## Gallus gallus RAB33B (Ras-related protein Rab-33B) [Q5ZHV1]

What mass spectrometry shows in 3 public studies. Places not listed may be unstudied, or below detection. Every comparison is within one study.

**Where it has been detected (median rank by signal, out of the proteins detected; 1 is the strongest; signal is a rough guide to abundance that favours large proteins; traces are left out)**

brain	rank 2300 of 6300 (1 study)

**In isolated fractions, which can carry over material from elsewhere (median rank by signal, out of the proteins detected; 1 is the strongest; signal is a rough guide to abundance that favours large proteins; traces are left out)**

DT40 cells, chromatin	rank 1100 of 5700 (1 study)

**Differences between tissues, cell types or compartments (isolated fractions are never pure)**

migrasomes (collagen) vs cell body [Gallus gallus embryo cells]: 1.5x higher (n=3)